# NEDD4 E3 ubiquitin-protein ligase in Chlorocebus sabaeus

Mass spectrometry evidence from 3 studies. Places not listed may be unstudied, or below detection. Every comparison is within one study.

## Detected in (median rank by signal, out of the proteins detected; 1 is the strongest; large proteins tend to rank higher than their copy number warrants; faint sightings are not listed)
* COS-7 cells  rank 1400 of 7900 (1 study)
* Vero E6 cells (Chlorocebus sabaeus with Severe acute respiratory syndrome coronavirus 2)  rank 1200 of 5200 (2 studies)
* Vero E6 cells  rank 1300 of 5100 (2 studies, 920 to 1600)